**yacC (Uncharacterized protein YacC) in Escherichia coli**

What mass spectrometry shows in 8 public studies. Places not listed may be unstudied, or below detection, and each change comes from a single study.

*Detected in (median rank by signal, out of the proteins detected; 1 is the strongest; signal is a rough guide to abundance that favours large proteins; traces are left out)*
biofilm — #990 of 2400 (1 study)
cultured cells — #1400 of 2400 (3 studies, 1200 to 1500)
cultured cells (Escherichia coli with Escherichia virus T7) — #1700 of 2700 (1 study)

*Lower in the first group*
editing-deficient IleRS vs wild-type IleRS, both with clpB deletion and valine added — Escherichia coli K-12 cells — 2.1-fold (n=4)
editing-deficient IleRS vs wild-type IleRS, both with clpB deletion and norvaline added — Escherichia coli K-12 cells — 2-fold (n=4)
valine added vs no addition, editing-deficient IleRS with clpB deletion — Escherichia coli K-12 cells — 2.2-fold (n=4)
norvaline added vs no addition, editing-deficient IleRS with clpB deletion — Escherichia coli K-12 cells — 1.9-fold (n=4); this study has 2 more such comparisons

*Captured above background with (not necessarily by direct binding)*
Resc4 pull-down vs column without bait — soluble lysate of Escherichia coli on Ni-NTA columns — 3.6-fold (n=2)
DXPS-ABP 1 adduct pull-down vs biotin control — pull-downs from Escherichia coli MG1655 lysate with immobilized DXPS-ABP 1 adducts — 6.5-fold (n=3, technical repeats)